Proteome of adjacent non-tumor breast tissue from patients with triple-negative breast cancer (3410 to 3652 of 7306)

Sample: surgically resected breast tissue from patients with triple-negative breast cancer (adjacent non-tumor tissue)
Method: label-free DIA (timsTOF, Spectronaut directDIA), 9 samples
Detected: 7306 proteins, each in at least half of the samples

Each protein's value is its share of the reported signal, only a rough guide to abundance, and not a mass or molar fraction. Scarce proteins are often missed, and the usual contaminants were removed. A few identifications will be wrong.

MTOR – Serine/threonine-protein kinase mTOR — 20 ppm
RTN1 – Reticulon-1 — 20 ppm
GPT2 – Alanine aminotransferase 2 — 20 ppm
SUMO1 – Small ubiquitin-related modifier 1 — 20 ppm
PIP4K2C – Phosphatidylinositol 5-phosphate 4-kinase type-2 gamma — 20 ppm
NUP88 – Nucleoporin 88 — 20 ppm
BID – BH3-interacting domain death agonist — 20 ppm
RAB13 – Ras-related protein Rab-13 — 20 ppm
BCAT1 – Branched-chain-amino-acid aminotransferase, cytosolic — 20 ppm
ACSF2 – Medium-chain acyl-CoA ligase ACSF2, mitochondrial — 20 ppm
MYO1E – Unconventional myosin-Ie — 20 ppm
RBMXL1 – RBMX like 1 — 20 ppm
Q53FW8 – Tapasin-related protein — 19 ppm
HDHD5 – Haloacid dehalogenase-like hydrolase domain-containing 5 — 19 ppm
VCAM1 – Vascular cell adhesion protein 1 — 19 ppm
HTT – Huntingtin — 19 ppm
SCD – Stearoyl-CoA desaturase — 19 ppm, seen in 6 of 9
AHNAK2 – Protein AHNAK2 — 19 ppm
RHOT2 – Mitochondrial Rho GTPase 2 — 19 ppm
NDUFB9 – NADH dehydrogenase [ubiquinone] 1 beta subcomplex subunit 9 — 19 ppm
FIP1L1 – Pre-mRNA 3'-end-processing factor FIP1 — 19 ppm
UBL5 – Ubiquitin-like protein 5 — 19 ppm
DHRS11 – Dehydrogenase/reductase SDR family member 11 — 19 ppm
PDS5B – Sister chromatid cohesion protein PDS5 homolog B — 19 ppm
PGM2L1 – Glucose 1,6-bisphosphate synthase — 19 ppm
SSRP1 – FACT complex subunit SSRP1 — 19 ppm
SEC23IP – SEC23-interacting protein — 19 ppm
FHIP2A – FHF complex subunit HOOK interacting protein 2A — 19 ppm
LYN – Tyrosine-protein kinase — 19 ppm
PCYT2 – Ethanolamine-phosphate cytidylyltransferase — 19 ppm
KGD4 – Alpha-ketoglutarate dehydrogenase component 4 — 19 ppm
RGL2 – Ral guanine nucleotide dissociation stimulator-like 2 — 19 ppm
TCOF1 – Treacle protein — 19 ppm
AOX1 – Aldehyde oxidase — 19 ppm, seen in 8 of 9
PRKRA – Interferon-inducible double-stranded RNA-dependent protein kinase activator A — 19 ppm
A0A5C2GNS8 – IG c400_heavy_IGHV3-49_IGHD5-18_IGHJ4 — 19 ppm
RNF213 – E3 ubiquitin-protein ligase RNF213 — 19 ppm, seen in 8 of 9
FHL3 – Four and a half LIM domains protein 3 — 19 ppm
PRSS8 – Prostasin — 19 ppm
DNAJB2 – DnaJ homolog subfamily B member 2 — 19 ppm
MON1A – Vacuolar fusion protein MON1 homolog A — 19 ppm, seen in 8 of 9
RPL39/RPL39P5 – Large ribosomal subunit protein eL39 — 19 ppm
STING – Stimulator of interferon genes protein — 19 ppm
PLBD2 – Putative phospholipase B-like 2 — 19 ppm
NRBP1 – Nuclear receptor-binding protein — 19 ppm
COX7A2L – Cytochrome c oxidase subunit 7A2-like, mitochondrial — 19 ppm
A0A5C2G2S0 – IGL c2890_light_IGLV1-44_IGLJ2 — 19 ppm
SHFL – Shiftless antiviral inhibitor of ribosomal frameshifting protein — 19 ppm
NFYB – Nuclear transcription factor Y subunit beta — 19 ppm
RBM14 – RNA-binding protein 14 — 19 ppm
MRPS27 – Small ribosomal subunit protein mS27 — 19 ppm
ARHGEF2 – Rho guanine nucleotide exchange factor 2 — 19 ppm
MRPS22 – Mitochondrial ribosomal protein S22 — 19 ppm
OSGEP – tRNA N6-adenosine threonylcarbamoyltransferase — 19 ppm
A0A5C2GLP5 – IG c256_heavy_IGHV1-24_IGHD2-8_IGHJ3 — 19 ppm, seen in 7 of 9
TRAPPC4 – Trafficking protein particle complex subunit 4 — 19 ppm
NMNAT1 – Nicotinamide/nicotinic acid mononucleotide adenylyltransferase 1 — 19 ppm
S100P – Protein S100-P — 19 ppm, seen in 7 of 9
A0A5C2GER6 – IGH c531_heavy__IGHV3-33_IGHD3-10_IGHJ4 — 19 ppm
XPC – DNA repair protein complementing XP-C cells — 19 ppm
ELP3 – Elongator complex protein 3 — 19 ppm
GNG7 – Guanine nucleotide-binding protein G(I)/G(S)/G(O) subunit gamma-7 — 19 ppm
MFN2 – Mitofusin-2 — 19 ppm
LAIR1 – Leukocyte-associated immunoglobulin-like receptor 1 — 19 ppm
DRG1 – Developmentally-regulated GTP-binding protein 1 — 19 ppm
HSD17B13 – 17-beta-hydroxysteroid dehydrogenase 13 — 19 ppm, seen in 8 of 9
MCM3 – DNA replication licensing factor MCM3 — 19 ppm
TRAPPC10 – Trafficking protein particle complex subunit 10 — 19 ppm
PECR – Peroxisomal trans-2-enoyl-CoA reductase — 19 ppm
MON2 – Protein MON2 homolog — 19 ppm
GPHN – Gephyrin — 19 ppm
ARHGEF6 – Rho guanine nucleotide exchange factor 6 — 19 ppm
PPIE – Peptidyl-prolyl cis-trans isomerase E — 19 ppm
B4DWB5 – cDNA FLJ53931, highly similar to Bifunctional 3'-phosphoadenosine5'-phosphosulfate synthetase 2 — 19 ppm, seen in 8 of 9
DOCK2 – DOCK2 — 19 ppm
DNAJC10 – DnaJ homolog subfamily C member 10 — 19 ppm, seen in 8 of 9
CHRAC1 – Chromatin accessibility complex protein 1 — 19 ppm
SYNE2 – Nesprin-2 — 19 ppm
GOLGA7 – Golgin subfamily A member 7 — 19 ppm
CAPS – Calcyphosin — 19 ppm
NFKBIA – NF-kappa-B inhibitor alpha — 19 ppm
MTMR2 – Phosphatidylinositol-3,5-bisphosphate 3-phosphatase MTMR2 — 19 ppm
CPSF7 – Cleavage and polyadenylation specificity factor subunit 7 — 19 ppm
OS9 – Protein OS-9 — 19 ppm
FST – Follistatin — 19 ppm, seen in 5 of 9
A0A7S5C4E4 – IGH c2899_heavy_IGHV5-51_IGHD6-13_IGHJ6 — 19 ppm
LAMTOR5 – Ragulator complex protein LAMTOR5 — 19 ppm
CHMP2A – Charged multivesicular body protein 2a — 19 ppm
VAMP3 – Vesicle-associated membrane protein 3 — 19 ppm
A0A7S5BYI0 – IGH c433_heavy_IGHV3-23_IGHD6-19_IGHJ3 — 19 ppm
HINT3 – Adenosine 5'-monophosphoramidase HINT3 — 19 ppm
RAB12 – Ras-related protein Rab-12 — 19 ppm
APPL2 – DCC-interacting protein 13-beta — 19 ppm
NFS1 – Cysteine desulfurase — 19 ppm
A0A5C2G9Z6 – IGH + IGL c38_light_IGLV1-51_IGLJ3 — 19 ppm
STRIP1 – Striatin-interacting protein 1 — 19 ppm
EIF2B1 – Translation initiation factor eIF2B subunit alpha — 19 ppm
SNX4 – Sorting nexin-4 — 19 ppm
RPL21 – Large ribosomal subunit protein eL21 — 19 ppm
SEPTIN6 – Septin-6 — 19 ppm
A0A5C2GXV2 – IG c540_light_IGKV1-5_IGKJ2 — 19 ppm, seen in 8 of 9
HEL-176 – Epididymis luminal protein 176 — 19 ppm
SCRN3 – Secernin-3 — 19 ppm
SPCS1 – Signal peptidase complex subunit 1 — 19 ppm
GET4 – Golgi to ER traffic protein 4 homolog — 19 ppm
PDAP1 – 28 kDa heat- and acid-stable phosphoprotein — 19 ppm, seen in 8 of 9
POLR2F – DNA-directed RNA polymerases I, II, and III subunit RPABC2 — 19 ppm
PAK1 – Serine/threonine-protein kinase PAK 1 — 19 ppm
IL1RAP – Interleukin-1 receptor accessory protein — 19 ppm
A0A5C2GKI1 – IG c443_heavy_IGHV4-39_IGHD3-3_IGHJ3 — 19 ppm
LCMT1 – Leucine carboxyl methyltransferase 1 — 19 ppm
SLC35B2 – Adenosine 3'-phospho 5'-phosphosulfate transporter 1 — 19 ppm
ABLIM1 – Actin-binding LIM protein 1 — 19 ppm
WDR37 – WD repeat-containing protein 37 — 19 ppm
NELFCD – Negative elongation factor C/D — 19 ppm
A8K237 – NADH-cytochrome b5 reductase — 18 ppm
ITPA – Inosine triphosphate pyrophosphatase — 18 ppm
A0A5C2GG57 – IG c722_heavy_IGHV3-21_IGHD5-24_IGHJ6 — 18 ppm
MBLAC2 – Acyl-coenzyme A thioesterase MBLAC2 — 18 ppm
TIMM10 – Mitochondrial import inner membrane translocase subunit Tim10 — 18 ppm
MZT1 – Mitotic-spindle organizing protein 1 — 18 ppm
SNAPIN – SNARE-associated protein Snapin — 18 ppm
CAMK2A – Calcium/calmodulin-dependent protein kinase type II subunit alpha — 18 ppm
HMGB2 – High mobility group protein B2 — 18 ppm
SLC2A3 – Solute carrier family 2, facilitated glucose transporter member 3 — 18 ppm
LTBP1 – Latent-transforming growth factor beta-binding protein 1 — 18 ppm
MRPS2 – Small ribosomal subunit protein uS2m — 18 ppm
ADD2 – Beta-adducin — 18 ppm
GOLGA3 – Golgin subfamily A member 3 — 18 ppm
ATP9A – Probable phospholipid-transporting ATPase IIA — 18 ppm
RIMOC1 – RAB7A-interacting MON1-CCZ1 complex subunit 1 — 18 ppm
SIRPA – Tyrosine-protein phosphatase non-receptor type substrate 1 — 18 ppm
EXOC3 – Exocyst complex component 3 — 18 ppm
UBE3A – Ubiquitin-protein ligase E3A — 18 ppm
HGFAC – Hepatocyte growth factor activator serine protease — 18 ppm
MAMDC2 – MAM domain-containing protein 2 — 18 ppm
RIGI – Antiviral innate immune response receptor RIG-I — 18 ppm
A0A7S5C0Q5 – IGH c1961_heavy_IGHV4-59B_IGHD3-22_IGHJ3 — 18 ppm
HLA-B – HLA class I histocompatibility antigen, B alpha chain — 18 ppm
RARRES2 – Retinoic acid receptor responder protein 2 — 18 ppm
NTMT1 – N-terminal Xaa-Pro-Lys N-methyltransferase 1 — 18 ppm
DNAJC17 – DnaJ homolog subfamily C member 17 — 18 ppm, seen in 7 of 9
TCERG1 – Transcription elongation regulator 1 — 18 ppm
A0A5C2G9H3 – IGH + IGL c490_heavy_IGHV1-18_IGHD2-21_IGHJ4 — 18 ppm
THTPA – Thiamine-triphosphatase — 18 ppm
LIMS3 – LIM and senescent cell antigen-like-containing domain protein — 18 ppm
ACIN1 – Apoptotic chromatin condensation inducer 1 — 18 ppm
MRPL45 – Large ribosomal subunit protein mL45 — 18 ppm, seen in 8 of 9
TRIP6 – Thyroid receptor-interacting protein 6 — 18 ppm
FGF2 – Fibroblast growth factor 2 — 18 ppm
BAZ1B – Tyrosine-protein kinase BAZ1B — 18 ppm, seen in 8 of 9
A0A5C2GH04 – IGH + IGL c15_heavy_IGHV3-9_IGHD3-16_IGHJ3 — 18 ppm, seen in 8 of 9
UBL4A – Ubiquitin-like protein 4A — 18 ppm
SMYD5 – Protein-lysine N-trimethyltransferase SMYD5 — 18 ppm
SPARCL1 – SPARC-like protein 1 — 18 ppm
CTBP2 – C-terminal-binding protein 2 — 18 ppm
COPG2 – Coatomer subunit gamma-2 — 18 ppm
FUNDC2 – FUN14 domain-containing protein 2 — 18 ppm
ZC3HAV1 – Zinc finger CCCH-type antiviral protein 1 — 18 ppm
NCOA5 – Nuclear receptor coactivator 5 — 18 ppm
QPCT – Glutaminyl-peptide cyclotransferase — 18 ppm, seen in 6 of 9
PPP3CC – Serine/threonine-protein phosphatase 2B catalytic subunit gamma isoform — 18 ppm
NEK7 – Serine/threonine-protein kinase Nek7 — 18 ppm
MYO18A – Unconventional myosin-XVIIIa — 18 ppm
SGTA – Small glutamine-rich tetratricopeptide repeat-containing protein alpha — 18 ppm
PDXP – Chronophin — 18 ppm
RPS27 – Small ribosomal subunit protein eS27 — 18 ppm
A2KBC1 – Anti-(ED-B) scFV — 18 ppm
PPP2R5A – Serine/threonine-protein phosphatase 2A 56 kDa regulatory subunit alpha isoform — 18 ppm
THSD4 – Thrombospondin type-1 domain-containing protein 4 — 18 ppm, seen in 8 of 9
NCF2 – Neutrophil cytosol factor 2 — 18 ppm
BPNT2 – Golgi-resident adenosine 3',5'-bisphosphate 3'-phosphatase — 18 ppm
MYCBP – c-Myc-binding protein — 18 ppm
NUP85 – Nuclear pore complex protein Nup85 — 18 ppm
RNASE1 – Ribonuclease pancreatic — 18 ppm, seen in 8 of 9
UBLCP1 – Ubiquitin-like domain-containing CTD phosphatase 1 — 18 ppm
AP1M2 – AP-1 complex subunit mu-2 — 18 ppm
CLSTN1 – Calsyntenin-1 — 18 ppm
CHSY1 – Chondroitin sulfate synthase 1 — 18 ppm, seen in 8 of 9
OPTN – Optineurin — 18 ppm
STAG2 – Cohesin subunit SA-2 — 18 ppm
EXOSC4 – Exosome complex component RRP41 — 18 ppm
CRTAP – Cartilage-associated protein — 18 ppm
SYNPO – SYNPO protein — 18 ppm
DHCR7 – 7-dehydrocholesterol reductase — 18 ppm
CSNK2A2 – Casein kinase II subunit alpha' — 18 ppm
MYO1F – Unconventional myosin-If — 18 ppm
AKT1S1 – Proline-rich AKT1 substrate 1 — 18 ppm
TBCD – Tubulin-specific chaperone D — 18 ppm
MIA3 – Transport and Golgi organization protein 1 homolog — 18 ppm
RENBP – N-acylglucosamine 2-epimerase — 18 ppm
DHX38 – Pre-mRNA-splicing factor ATP-dependent RNA helicase PRP16 — 18 ppm
MELTF – Melanotransferrin — 18 ppm
FAM136A – Protein FAM136A — 18 ppm
UBE2G1 – Ubiquitin-conjugating enzyme E2 G1 — 18 ppm
RELCH – RAB11-binding protein RELCH — 18 ppm
BTNL9 – Butyrophilin-like protein 9 — 18 ppm
PLCB3 – 1-phosphatidylinositol 4,5-bisphosphate phosphodiesterase beta-3 — 18 ppm
A0A7S5EYK3 – IGH c3288_heavy_IGHV1-69_IGHD2-15_IGHJ3 — 18 ppm
SDHD – Succinate dehydrogenase [ubiquinone] cytochrome b small subunit, mitochondrial — 18 ppm
SIRT2 – NAD-dependent protein deacetylase sirtuin-2 — 18 ppm
STK38 – Serine/threonine-protein kinase 38 — 18 ppm
CPSF3 – Cleavage and polyadenylation specificity factor subunit 3 — 18 ppm
FHOD1 – FH1/FH2 domain-containing protein 1 — 18 ppm
STX16 – Syntaxin-16 — 18 ppm
THOP1 – Thimet oligopeptidase — 18 ppm
STEAP3 – Metalloreductase STEAP3 — 18 ppm
POLR1C – DNA-directed RNA polymerases I and III subunit RPAC1 — 18 ppm
FXN – Frataxin, mitochondrial — 18 ppm
TARS2 – Threonine--tRNA ligase, mitochondrial — 18 ppm
A0A7T0PXU8 – Immunglobulin heavy chain variable region — 18 ppm
NDUFA11 – NADH dehydrogenase [ubiquinone] 1 alpha subcomplex subunit 11 — 18 ppm
PNPLA6 – Patatin-like phospholipase domain-containing protein 6 — 18 ppm
GAK – Cyclin-G-associated kinase — 18 ppm
THOC2 – THO complex subunit 2 — 18 ppm
ERAP2 – Endoplasmic reticulum aminopeptidase 2 — 18 ppm, seen in 5 of 9
EPM2AIP1 – EPM2A-interacting protein 1 — 18 ppm
GPRC5A – Retinoic acid-induced protein 3 — 18 ppm, seen in 8 of 9
NMRAL1 – NmrA-like family domain-containing protein 1 — 18 ppm
ABI3 – ABI gene family member 3 — 18 ppm
FBXO7 – F-box only protein 7 — 18 ppm
STRN – Striatin — 18 ppm
PVR – Poliovirus receptor — 18 ppm
MIOS – GATOR2 complex protein MIOS — 18 ppm
WDR5 – WD repeat-containing protein 5 — 18 ppm
ERBIN – Erbin — 18 ppm
SIGMAR1 – Sigma non-opioid intracellular receptor 1 — 18 ppm
B4GAT1 – Beta-1,4-glucuronyltransferase 1 — 18 ppm, seen in 5 of 9
RIDA – 2-iminobutanoate/2-iminopropanoate deaminase — 18 ppm
ABCB7 – Iron-sulfur clusters transporter ABCB7, mitochondrial — 18 ppm
PTPRM – Receptor-type tyrosine-protein phosphatase mu — 18 ppm
CHPF – Chondroitin sulfate synthase 2 — 18 ppm
CD82 – CD82 antigen — 18 ppm
EI24 – Etoposide-induced protein 2.4 homolog — 18 ppm
UBXN4 – UBX domain-containing protein 4 — 18 ppm
PPFIA1 – Liprin-alpha-1 — 18 ppm
MMP9 – Matrix metalloproteinase-9 — 18 ppm
TUBGCP3 – Gamma-tubulin complex component 3 — 18 ppm
VIT – Vitrin — 18 ppm, seen in 8 of 9
DNAJB6 – DnaJ homolog subfamily B member 6 — 18 ppm
PKP3 – Plakophilin-3 — 18 ppm
ARMC1 – Armadillo repeat-containing protein 1 — 18 ppm
SSU72 – RNA polymerase II subunit A C-terminal domain phosphatase SSU72 — 18 ppm